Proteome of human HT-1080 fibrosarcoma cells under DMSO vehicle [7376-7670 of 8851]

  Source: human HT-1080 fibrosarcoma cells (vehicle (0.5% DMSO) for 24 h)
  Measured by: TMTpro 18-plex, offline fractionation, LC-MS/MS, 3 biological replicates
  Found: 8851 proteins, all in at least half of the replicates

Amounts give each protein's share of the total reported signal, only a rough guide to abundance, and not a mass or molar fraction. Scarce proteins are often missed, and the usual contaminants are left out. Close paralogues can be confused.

Isoform of Q92902, HPS1 biogenesis of lysosomal organelles complex 3 subunit 1 (HPS1) [A0A8V8TPJ1]: 2.2 ppm; Nuclear factor interleukin-3-regulated protein (NFIL3) [Q16649]: 2.2 ppm; Palmitoyltransferase ZDHHC14 (ZDHHC14) [Q8IZN3]: 2.2 ppm; F-box/LRR-repeat protein 4 (FBXL4) [Q9UKA2]: 2.2 ppm; Ankyrin repeat and SAM domain-containing protein 3 (ANKS3) [Q6ZW76]: 2.2 ppm; Regulatory factor X-associated protein (RFXAP) [O00287]: 2.2 ppm; TNF receptor-associated factor 1 (TRAF1) [Q13077]: 2.2 ppm; Isoform of Q9NYB9, Abl interactor 2 (ABI2) [F8WAL6]: 2.2 ppm; KICSTOR complex protein ITFG2 (ITFG2) [Q969R8]: 2.2 ppm; DNA-directed RNA polymerase I subunit RPA12 (POLR1H) [Q9P1U0]: 2.1 ppm; Isoform of Q6PFW1, Inositol hexakisphosphate and diphosphoinositol-pentakisphosphate kinase (PPIP5K1) [A0A8J8ZH50]: 2.1 ppm; Plexin-B1 (PLXNB1) [O43157]: 2.1 ppm; Zinc finger protein 121 (ZNF121) [P58317]: 2.1 ppm; AP-5 complex subunit sigma-1 (AP5S1) [Q9NUS5]: 2.1 ppm; INO80 complex subunit C (INO80C) [Q6PI98]: 2.1 ppm; Zinc finger Y-chromosomal protein (ZFY) [P08048]: 2.1 ppm.
Roquin-2 (RC3H2) [Q9HBD1]: 2.1 ppm; Interferon gamma receptor 1 (IFNGR1) [P15260]: 2.1 ppm; INO80 complex subunit D (INO80D) [Q53TQ3]: 2.1 ppm; Receptor expression-enhancing protein 6 (REEP6) [Q96HR9]: 2.1 ppm; Kelch-like protein 24 (KLHL24) [Q6TFL4]: 2.1 ppm; Mitochondrial pyruvate carrier 2 (MPC2) [O95563]: 2.1 ppm; Transforming growth factor beta-2 proprotein (TGFB2) [P61812]: 2.1 ppm; Inositol-trisphosphate 3-kinase C (ITPKC) [Q96DU7]: 2.1 ppm; Sterol regulatory element-binding protein 1 (SREBF1) [P36956]: 2.1 ppm; Histone acetyltransferase KAT2B (KAT2B) [Q92831]: 2.1 ppm; Isoform of P98173, FAM3 metabolism regulating signaling molecule A (FAM3A) [D3DWX8]: 2.1 ppm; Isoform of Q96L93, Kinesin family member 16B (KIF16B) [A0A1B0GVS8]: 2.1 ppm; Protein-lysine N-methyltransferase EEF2KMT (EEF2KMT) [Q96G04]: 2.1 ppm; Isoform of Q9UBP4, Dickkopf WNT signaling pathway inhibitor 3 (DKK3) [F6SYF8]: 2.1 ppm; Heat shock factor protein 2 (HSF2) [Q03933]: 2.1 ppm; tRNA wybutosine-synthesizing protein 3 homolog (TYW3) [Q6IPR3]: 2.1 ppm.
Ras-related protein Rap-2a (RAP2A) [P10114]: 2.1 ppm; Forkhead box protein M1 (FOXM1) [Q08050]: 2.1 ppm; Isoform of Q8TES7, Fas binding factor 1 (FBF1) [A0A0R4J2E4]: 2.1 ppm; Serine-rich coiled-coil domain-containing protein 2 (CCSER2) [Q9H7U1]: 2.1 ppm; Isoform of Q16773, Cysteine conjugate-beta lyase cytoplasmic (Glutamine transaminase K, kyneurenine aminotransferase), isoform CRA_b (KYAT1) [B7Z4W5]: 2.1 ppm; Motile sperm domain-containing protein 1 (MOSPD1) [Q9UJG1]: 2.1 ppm; Protein YAE1 homolog (YAE1) [Q9NRH1]: 2.1 ppm; AT-rich interactive domain-containing protein 5B (ARID5B) [Q14865]: 2.1 ppm; Dual specificity mitogen-activated protein kinase kinase 6 (MAP2K6) [P52564]: 2.1 ppm; Histamine H1 receptor (HRH1) [P35367]: 2.1 ppm; tRNA pseudouridine synthase-like 1 (PUSL1) [Q8N0Z8]: 2.1 ppm; N-lysine methyltransferase SETD6 (SETD6) [Q8TBK2]: 2.1 ppm; TBC1 domain family member 25 (TBC1D25) [Q3MII6]: 2.1 ppm; ATPase family AAA domain-containing protein 2B (ATAD2B) [Q9ULI0]: 2.1 ppm; Nuclear receptor-interacting protein 1 (NRIP1) [P48552]: 2.1 ppm; Isoform of Q9Y2R2, protein-tyrosine-phosphatase (PTPN22) [A0A0B4J1S7]: 2.1 ppm.
1-acyl-sn-glycerol-3-phosphate acyltransferase beta (AGPAT2) [O15120]: 2.1 ppm; Zinc finger CCHC domain-containing protein 2 (ZCCHC2) [Q9C0B9]: 2.1 ppm; Isoform of Q9Y2V0, CDAN1-interacting nuclease 1 (CDIN1) [H3BS01]: 2.1 ppm; Zinc finger protein 496 (ZNF496) [Q96IT1]: 2.1 ppm; Isoform of Q12774, Rho guanine nucleotide exchange factor 5 (ARHGEF5) [A0A2R8YF49]: 2.1 ppm; Reversion-inducing cysteine-rich protein with Kazal motifs (RECK) [O95980]: 2.1 ppm; Lysosomal cobalamin transporter ABCD4 (ABCD4) [O14678]: 2.1 ppm; tRNA N(3)-cytidine methyltransferase METTL6 (METTL6) [Q8TCB7]: 2.1 ppm; Isoform of Q9UBX1, Cathepsin F (CTSF) [A0A7I2V411]: 2.1 ppm; Neuropilin and tolloid-like protein 2 (NETO2) [Q8NC67]: 2.1 ppm; Ankyrin repeat domain-containing protein 33B (ANKRD33B) [A6NCL7]: 2.1 ppm; Protein-lysine N-methyltransferase SMYD4 (SMYD4) [Q8IYR2]: 2 ppm; MAPK regulated corepressor interacting protein 2 (MCRIP2) [Q9BUT9]: 2 ppm; HIG1 domain family member 2A, mitochondrial (HIGD2A) [Q9BW72]: 2 ppm; Cell growth regulator with RING finger domain protein 1 (CGRRF1) [Q99675]: 2 ppm; Major facilitator superfamily domain-containing protein 9 (MFSD9) [Q8NBP5]: 2 ppm.
Aspartate beta-hydroxylase domain-containing protein 2 (ASPHD2) [Q6ICH7]: 2 ppm; Amyloid-beta A4 precursor protein-binding family A member 3 (APBA3) [O96018]: 2 ppm; E3 ubiquitin-protein ligase RNF138 (RNF138) [Q8WVD3]: 2 ppm; Isoform of Q719H9, Potassium channel tetramerization domain containing 1 (KCTD1) [A0A2U3U043]: 2 ppm; Carboxypeptidase E (CPE) [P16870]: 2 ppm; RNA-binding protein MEX3D (MEX3D) [Q86XN8]: 2 ppm; Phosphatidylinositol N-acetylglucosaminyltransferase subunit P (PIGP) [P57054]: 2 ppm; Isoform of Q2TB18, Asteroid homolog 1 (ASTE1) [D6RG30]: 2 ppm; Protein FAM8A1 (FAM8A1) [Q9UBU6]: 2 ppm; DNA-directed primase/polymerase protein (PRIMPOL) [Q96LW4]: 2 ppm; Zinc finger protein 703 (ZNF703) [Q9H7S9]: 2 ppm; Ectoderm-neural cortex protein 1 (ENC1) [O14682]: 2 ppm; Protein EVI2B (EVI2B) [P34910]: 2 ppm; Discoidin, CUB and LCCL domain-containing protein 1 (DCBLD1) [Q8N8Z6]: 2 ppm; Sialin (SLC17A5) [Q9NRA2]: 2 ppm; Protein SERAC1 (SERAC1) [Q96JX3]: 2 ppm.
Isoform of O14977, Antizyme inhibitor 1 (AZIN1) [A0A804HKI3]: 2 ppm; Isoform of Q99418, Cytohesin 2 (CYTH2) [A0A994J5E5]: 2 ppm; Nectin-1 (NECTIN1) [Q15223]: 2 ppm; Ribonuclease P protein subunit p21 (RPP21) [Q9H633]: 2 ppm; Serglycin (SRGN) [P10124]: 2 ppm; SMC5-SMC6 complex localization factor protein 2 (SLF2) [Q8IX21]: 2 ppm; B9 domain-containing protein 1 (B9D1) [Q9UPM9]: 2 ppm; Isoform of Q15366, Poly(rC) binding protein 2 (PCBP2) [F8VRH0]: 2 ppm; Ataxin-7-like protein 3 (ATXN7L3) [Q14CW9]: 2 ppm; Helicase POLQ-like (HELQ) [Q8TDG4]: 2 ppm; Zinc finger protein 473 (ZNF473) [Q8WTR7]: 2 ppm; Isoform of Q6P1S2, Chromosome 3 open reading frame 33 (C3orf33) [F8WCI5]: 2 ppm; Calcium-responsive transactivator (SS18L1) [O75177]: 2 ppm; E3 ubiquitin-protein ligase SMURF1 (SMURF1) [Q9HCE7]: 2 ppm; E3 ubiquitin-protein ligase RNF139 (RNF139) [Q8WU17]: 2 ppm; Uridine diphosphate glucose pyrophosphatase NUDT14 (NUDT14) [O95848]: 2 ppm.
Rhotekin (RTKN) [Q9BST9]: 2 ppm; UPF0235 protein C15orf40 (C15orf40) [Q8WUR7]: 2 ppm; MORC family CW-type zinc finger protein 4 (MORC4) [Q8TE76]: 2 ppm; Rho guanine nucleotide exchange factor TIAM1 (TIAM1) [Q13009]: 2 ppm; Sorting nexin-11 (SNX11) [Q9Y5W9]: 2 ppm; Lactosylceramide 1,3-N-acetyl-beta-D-glucosaminyltransferase (B3GNT5) [Q9BYG0]: 2 ppm; Testis development-related protein (TDRP) [Q86YL5]: 2 ppm; Tumor necrosis factor alpha-induced protein 8 (TNFAIP8) [O95379]: 2 ppm; Nuclear factor erythroid 2-related factor 3 (NFE2L3) [Q9Y4A8]: 2 ppm; Netrin-4 (NTN4) [Q9HB63]: 2 ppm; Cyclic AMP-responsive element-binding protein 5 (CREB5) [Q02930]: 2 ppm; DEP domain-containing protein 1B (DEPDC1B) [Q8WUY9]: 2 ppm; Protein-tyrosine sulfotransferase 2 (TPST2) [O60704]: 2 ppm; Aryl hydrocarbon receptor nuclear translocator 2 (ARNT2) [Q9HBZ2]: 2 ppm; Alpha-tocopherol transfer protein-like (TTPAL) [Q9BTX7]: 2 ppm; Receptor-type tyrosine-protein phosphatase S (PTPRS) [Q13332]: 1.9 ppm.
G1/S-specific cyclin-D3 (CCND3) [P30281]: 1.9 ppm; Isoform of Q9BUK0, Coiled-coil-helix-coiled-coil-helix domain containing 7 (CHCHD7) [J3KPV1]: 1.9 ppm; Isoform of Q13576, IQ motif containing GTPase activating protein 2 (IQGAP2) [F5H7S7]: 1.9 ppm; Thiosulfate sulfurtransferase/rhodanese-like domain-containing protein 2 (TSTD2) [Q5T7W7]: 1.9 ppm; Cytidine deaminase (CDA) [P32320]: 1.9 ppm; Isoform of Q9H7C9, Mth938 domain-containing protein (AAMDC) [E9PNP3]: 1.9 ppm; Isoform of P51808, Dynein light chain Tctex-type 3 (DYNLT3) [A6NGJ0]: 1.9 ppm; Myc-associated zinc finger protein (MAZ) [P56270]: 1.9 ppm; ATP-binding cassette sub-family C member 3 (ABCC3) [O15438]: 1.9 ppm; Isoform of Q9UHL9, GTF2I repeat domain containing 1 (GTF2IRD1) [E9PFE2]: 1.9 ppm; Zinc finger and BTB domain-containing protein 48 (ZBTB48) [P10074]: 1.9 ppm; STON1-GTF2A1L readthrough, STON1-GTF2A1L readthrough (STON1-GTF2A1L) [Q53S48]: 1.9 ppm; N-sulphoglucosamine sulphohydrolase (SGSH) [P51688]: 1.9 ppm; Peptidyl-tRNA hydrolase (PTRH1) [Q86Y79]: 1.9 ppm; Sprouty-related, EVH1 domain-containing protein 2 (SPRED2) [Q7Z698]: 1.9 ppm; Neuroepithelial cell-transforming gene 1 protein (NET1) [Q7Z628]: 1.9 ppm.
Ataxin-1-like (ATXN1L) [P0C7T5]: 1.9 ppm; N-acetylneuraminate (7)9-O-acetyltransferase (CASD1) [Q96PB1]: 1.9 ppm; Zinc finger protein 597 (ZNF597) [Q96LX8]: 1.9 ppm; Lysophospholipase D GDPD1 (GDPD1) [Q8N9F7]: 1.9 ppm; Secretion-regulating guanine nucleotide exchange factor (SERGEF) [Q9UGK8]: 1.9 ppm; Protein FAM131B (FAM131B) [Q86XD5]: 1.9 ppm; Protein Jumonji (JARID2) [Q92833]: 1.9 ppm; INO80 complex subunit B (INO80B) [Q9C086]: 1.9 ppm; Gem-associated protein 7 (GEMIN7) [Q9H840]: 1.9 ppm; Endonuclease 8-like 2 (NEIL2) [Q969S2]: 1.9 ppm; Cerebral cavernous malformations 2 protein (CCM2) [Q9BSQ5]: 1.9 ppm; ETS domain-containing protein Elk-4 (ELK4) [P28324]: 1.9 ppm; Alpha-ketoglutarate dehydrogenase component 4 (KGD4) [P82909]: 1.9 ppm; Isoform of Q96CS7, Pleckstrin homology domain containing B2 (PLEKHB2) [B7WPA5]: 1.9 ppm; NAD-dependent protein deacetylase sirtuin-7 (SIRT7) [Q9NRC8]: 1.9 ppm; Zinc finger protein 136 (ZNF136) [P52737]: 1.9 ppm.
Tropomodulin-2 (TMOD2) [Q9NZR1]: 1.9 ppm; Myosin-7B (MYH7B) [A7E2Y1]: 1.9 ppm; Pre-B-cell leukemia transcription factor 2 (PBX2) [P40425]: 1.9 ppm; Granule associated Rac and RHOG effector protein 1 (GARRE1) [O15063]: 1.9 ppm; Isoform of P98153, DiGeorge syndrome critical region gene 2 (DGCR2) [F6SYP7]: 1.9 ppm; Rab-like protein 3 (RABL3) [Q5HYI8]: 1.9 ppm; Band 4.1-like protein 5 (EPB41L5) [Q9HCM4]: 1.9 ppm; Vacuolar fusion protein MON1 homolog A (MON1A) [Q86VX9]: 1.9 ppm; 5'-AMP-activated protein kinase catalytic subunit alpha-2 (PRKAA2) [P54646]: 1.9 ppm; Isoform of Q9BQD3, KxDL motif-containing protein 1 (KXD1) [M0QY77]: 1.9 ppm; Zinc finger protein 22 (ZNF22) [P17026]: 1.9 ppm; Protein GUCD1 (GUCD1) [Q96NT3]: 1.9 ppm; E3 SUMO-protein ligase ZBED1 (ZBED1) [O96006]: 1.8 ppm; Isoform of Q13620, Cullin 4B (CUL4B) [A0A7P0T9L3]: 1.8 ppm; 1-acyl-sn-glycerol-3-phosphate acyltransferase delta (AGPAT4) [Q9NRZ5]: 1.8 ppm; Epimerase family protein SDR39U1 (SDR39U1) [Q9NRG7]: 1.8 ppm.
Small vasohibin-binding protein (SVBP) [Q8N300]: 1.8 ppm; WD repeat domain phosphoinositide-interacting protein 4 (WDR45) [Q9Y484]: 1.8 ppm; Isoform of Q13613, Phosphatidylinositol-3,5-bisphosphate 3-phosphatase (MTMR1) [E9PPP8]: 1.8 ppm; Protein SLX4IP (SLX4IP) [Q5VYV7]: 1.8 ppm; Isoform of Q5JRK9, PAGE family member 2B (PAGE2B) [Q5JRL0]: 1.8 ppm; E3 ubiquitin-protein ligase TRIM13 (TRIM13) [O60858]: 1.8 ppm; Tudor and KH domain-containing protein (TDRKH) [Q9Y2W6]: 1.8 ppm; Ubiquitin carboxyl-terminal hydrolase 12 (USP12) [O75317]: 1.8 ppm; Limb region 1 protein homolog (LMBR1) [Q8WVP7]: 1.8 ppm; Solute carrier family 45 member 4 (SLC45A4) [Q5BKX6]: 1.8 ppm; Histone-lysine N-methyltransferase EZH1 (EZH1) [Q92800]: 1.8 ppm; Uncharacterized protein ZSWIM9 (ZSWIM9) [Q86XI8]: 1.8 ppm; Transient receptor potential cation channel subfamily V member 4 (TRPV4) [Q9HBA0]: 1.8 ppm; Queuosine-tRNA galactosyltransferase (B3GNTL1) [Q67FW5]: 1.8 ppm; Isoform of Q13905, Rap guanine nucleotide exchange factor 1 (RAPGEF1) [A0A804HL87]: 1.8 ppm; Transmembrane protein 120B (TMEM120B) [A0PK00]: 1.8 ppm.
NF-kappa-B inhibitor epsilon (NFKBIE) [O00221]: 1.8 ppm; Melanoma antigen preferentially expressed in tumors (PRAME) [P78395]: 1.8 ppm; DNA-binding protein inhibitor ID-3 (ID3) [Q02535]: 1.8 ppm; Amine oxidase [flavin-containing] A (MAOA) [P21397]: 1.8 ppm; Isoform of Q6NWY9, Pre-mRNA processing factor 40 homolog B (PRPF40B) [A0A8Z5ADK7]: 1.8 ppm; Transmembrane and coiled-coil domain-containing protein 6 (TMCO6) [Q96DC7]: 1.8 ppm; Ceramide kinase (CERK) [Q8TCT0]: 1.8 ppm; Zinc fingers and homeoboxes protein 1 (ZHX1) [Q9UKY1]: 1.8 ppm; Uncharacterized protein KIAA0232 (KIAA0232) [Q92628]: 1.8 ppm; Rho GTPase-activating protein 26 (ARHGAP26) [Q9UNA1]: 1.8 ppm; Isoform of Q9UPV9, Trafficking kinesin protein 1 (TRAK1) [A0A5F9ZI06]: 1.8 ppm; Zinc finger protein 777 (ZNF777) [Q9ULD5]: 1.8 ppm; Centrosomal protein of 295 kDa (CEP295) [Q9C0D2]: 1.8 ppm; G antigen 1 (GAGE1) [P0DTW1]: 1.8 ppm; Arrestin domain-containing protein 1 (ARRDC1) [Q8N5I2]: 1.8 ppm; Vasculin-like protein 1 (GPBP1L1) [Q9HC44]: 1.8 ppm.
Ubiquitin-like protein 3 (UBL3) [O95164]: 1.8 ppm; Arf-GAP with coiled-coil, ANK repeat and PH domain-containing protein 3 (ACAP3) [Q96P50]: 1.8 ppm; Oxysterols receptor LXR-beta (NR1H2) [P55055]: 1.8 ppm; Regulator of G-protein signaling 17 (RGS17) [Q9UGC6]: 1.8 ppm; Serine/threonine-protein kinase/endoribonuclease IRE1 (ERN1) [O75460]: 1.8 ppm; PACRG-like protein (PACRGL) [Q8N7B6]: 1.8 ppm; F-box only protein 33 (FBXO33) [Q7Z6M2]: 1.8 ppm; DNA repair-scaffolding protein (SPIDR) [Q14159]: 1.8 ppm; DNA-directed DNA/RNA polymerase mu (POLM) [Q9NP87]: 1.8 ppm; Isoform of Q9P0L2, non-specific serine/threonine protein kinase (MARK1) [A0A087X0I6]: 1.8 ppm; Zinc finger protein ZFAT (ZFAT) [Q9P243]: 1.8 ppm; VPS9 domain-containing protein 1 (VPS9D1) [Q9Y2B5]: 1.8 ppm; Oxidative stress-responsive serine-rich protein 1 (OSER1) [Q9NX31]: 1.8 ppm; Isoform of Q96RU7, Tribbles pseudokinase 3 (TRIB3) [J3KR25]: 1.7 ppm; Monoacylglycerol lipase ABHD2 (ABHD2) [P08910]: 1.7 ppm; Ras and Rab interactor 3 (RIN3) [Q8TB24]: 1.7 ppm.
TBC1 domain family member 16 (TBC1D16) [Q8TBP0]: 1.7 ppm; Nuclear receptor subfamily 2 group C member 1 (NR2C1) [P13056]: 1.7 ppm; G kinase-anchoring protein 1 (GKAP1) [Q5VSY0]: 1.7 ppm; Inhibitor of nuclear factor kappa-B kinase subunit epsilon (IKBKE) [Q14164]: 1.7 ppm; Mitogen-activated protein kinase kinase kinase 3 (MAP3K3) [Q99759]: 1.7 ppm; Diphthamide biosynthesis protein 3 (DPH3) [Q96FX2]: 1.7 ppm; Rhomboid-related protein 4 (RHBDD1) [Q8TEB9]: 1.7 ppm; Ubiquitin carboxyl-terminal hydrolase 53 (USP53) [Q70EK8]: 1.7 ppm; Ubiquitin carboxyl-terminal hydrolase 42 (USP42) [Q9H9J4]: 1.7 ppm; Transmembrane protein 256 (TMEM256) [Q8N2U0]: 1.7 ppm; Ras-related protein Rab-30 (RAB30) [Q15771]: 1.7 ppm; Signal peptide peptidase-like 3 (SPPL3) [Q8TCT6]: 1.7 ppm; Battenin (CLN3) [Q13286]: 1.7 ppm; Protein phosphatase 1D (PPM1D) [O15297]: 1.7 ppm; Threonine aspartase 1 (TASP1) [Q9H6P5]: 1.7 ppm; Epoxide hydrolase 4 (EPHX4) [Q8IUS5]: 1.7 ppm.
Isoform of Q6ZN17, Lin-28 homolog B (LIN28B) [A0A1B0GVD3]: 1.7 ppm; Small cell adhesion glycoprotein (SMAGP) [Q0VAQ4]: 1.7 ppm; TRIM6-TRIM34 readthrough, TRIM6-TRIM34 readthrough (TRIM6-TRIM34) [B2RNG4]: 1.7 ppm; AT-rich interactive domain-containing protein 3A (ARID3A) [Q99856]: 1.7 ppm; Adhesion G-protein coupled receptor G6 (ADGRG6) [Q86SQ4]: 1.7 ppm; Metal transporter CNNM2 (CNNM2) [Q9H8M5]: 1.7 ppm; E3 ubiquitin-protein ligase TRIM62 (TRIM62) [Q9BVG3]: 1.7 ppm; CD83 antigen (CD83) [Q01151]: 1.7 ppm; Josephin-1 (JOSD1) [Q15040]: 1.7 ppm; NXPE family member 3 (NXPE3) [Q969Y0]: 1.7 ppm; S100P-binding protein (S100PBP) [Q96BU1]: 1.7 ppm; ERO1-like protein beta (ERO1B) [Q86YB8]: 1.7 ppm; Isoform of Q96G97, Seipin (BSCL2) [A0A804HK11]: 1.7 ppm; Histone H2A type 2-B (H2AC21) [Q8IUE6]: 1.7 ppm; Isoform of Q5T6S3, PHD finger protein 19 (PHF19) [A0A087X169]: 1.7 ppm; Pterin-4-alpha-carbinolamine dehydratase (PCBD1) [P61457]: 1.7 ppm.
Peroxisomal trans-2-enoyl-CoA reductase (PECR) [Q9BY49]: 1.7 ppm; RAB6A-GEF complex partner protein 2 (RGP1) [Q92546]: 1.7 ppm; Alpha-tubulin N-acetyltransferase 1 (ATAT1) [Q5SQI0]: 1.7 ppm; Proline and serine-rich protein 1 (PROSER1) [Q86XN7]: 1.7 ppm; Isoform of Q9H9P5, Unk like zinc finger (UNKL) [A0A0A0MRZ1]: 1.7 ppm; Guided entry of tail-anchored proteins factor 1 (GET1) [O00258]: 1.7 ppm; Ewing's tumor-associated antigen 1 (ETAA1) [Q9NY74]: 1.7 ppm; Inactive tyrosine-protein kinase transmembrane receptor ROR1 (ROR1) [Q01973]: 1.7 ppm; Acyl-coenzyme A thioesterase THEM4 (THEM4) [Q5T1C6]: 1.7 ppm; Ribitol-5-phosphate transferase FKTN (FKTN) [O75072]: 1.7 ppm; NELL2-interacting cell ontogeny regulator 1 (NICOL1) [Q5BLP8]: 1.7 ppm; Cytoplasmic phosphatidylinositol transfer protein 1 (PITPNC1) [Q9UKF7]: 1.7 ppm; Zinc finger protein 264 (ZNF264) [O43296]: 1.7 ppm; AT-rich interactive domain-containing protein 3B (ARID3B) [Q8IVW6]: 1.7 ppm; Isoform of Q2TAK8, PWWP domain containing 3A, DNA repair factor (PWWP3A) [J3KNX4]: 1.7 ppm; 2-amino-3-ketobutyrate coenzyme A ligase, mitochondrial (GCAT) [O75600]: 1.7 ppm.
Isoform of Q99697, Homeobox protein (PITX2) [A0A8J9C2I7]: 1.7 ppm; Isoform of O95684, Centrosomal protein 43 (CEP43) [A0A994J7Q7]: 1.7 ppm; Protein FAM199X (FAM199X) [Q6PEV8]: 1.7 ppm; Zinc finger protein 16 (ZNF16) [P17020]: 1.7 ppm; Protein angel homolog 1 (ANGEL1) [Q9UNK9]: 1.7 ppm; Kelch-like protein 22 (KLHL22) [Q53GT1]: 1.7 ppm; Transcription initiation protein SPT3 homolog (SUPT3H) [O75486]: 1.7 ppm; Isoform of O75398, DEAF1 transcription factor (DEAF1) [A0A8I5KQY1]: 1.7 ppm; Mediator of RNA polymerase II transcription subunit 19 (MED19) [A0JLT2]: 1.6 ppm; Dystrobrevin beta (DTNB) [O60941]: 1.6 ppm; C2 domain-containing protein 3 (C2CD3) [Q4AC94]: 1.6 ppm; Rho guanine nucleotide exchange factor 26 (ARHGEF26) [Q96DR7]: 1.6 ppm; DDB1- and CUL4-associated factor 15 (DCAF15) [Q66K64]: 1.6 ppm; Isoform of P57775, F-box and WD repeat domain containing 4 (FBXW4) [A0A5F9UQ55]: 1.6 ppm; Purine nucleoside phosphorylase LACC1 (LACC1) [Q8IV20]: 1.6 ppm; Archaemetzincin-2 (AMZ2) [Q86W34]: 1.6 ppm.
Proteinase-activated receptor 1 (F2R) [P25116]: 1.6 ppm; Forkhead box protein J2 (FOXJ2) [Q9P0K8]: 1.6 ppm; Platelet-derived growth factor receptor beta (PDGFRB) [P09619]: 1.6 ppm; RWD domain-containing protein 2B (RWDD2B) [P57060]: 1.6 ppm; Zinc finger protein 335 (ZNF335) [Q9H4Z2]: 1.6 ppm; SH3 domain-binding glutamic acid-rich-like protein 2 (SH3BGRL2) [Q9UJC5]: 1.6 ppm; H/ACA ribonucleoprotein complex non-core subunit NAF1 (NAF1) [Q96HR8]: 1.6 ppm; Protein CBFA2T2 (CBFA2T2) [O43439]: 1.6 ppm; ER degradation-enhancing alpha-mannosidase-like protein 1 (EDEM1) [Q92611]: 1.6 ppm; Solute carrier organic anion transporter family member 3A1 (SLCO3A1) [Q9UIG8]: 1.6 ppm; Isoform of Q9NQG7, HPS4 biogenesis of lysosomal organelles complex 3 subunit 2 (HPS4) [F1LLU8]: 1.6 ppm; Isoform of P54762, receptor protein-tyrosine kinase (EPHB1) [A0A3B3IRY8]: 1.6 ppm; Josephin-2 (JOSD2) [Q8TAC2]: 1.6 ppm; Transcription factor E2F6 (E2F6) [O75461]: 1.6 ppm; Isoform of P55211, Caspase 9 (CASP9) [F8VVS7]: 1.6 ppm; Sulfotransferase 1A3 (SULT1A3) [P0DMM9]: 1.6 ppm.
Torsin-2A (TOR2A) [Q5JU69]: 1.6 ppm; Isoform of Q9BX74, TM2 domain containing 1 (TM2D1) [J3KPA2]: 1.6 ppm; MBT domain-containing protein 1 (MBTD1) [Q05BQ5]: 1.6 ppm; F-box only protein 6 (FBXO6) [Q9NRD1]: 1.6 ppm; Zinc finger protein 286A (ZNF286A) [Q9HBT8]: 1.6 ppm; Exostosin-like 2 (EXTL2) [Q9UBQ6]: 1.6 ppm; SOSS complex subunit B1 (NABP2) [Q9BQ15]: 1.6 ppm.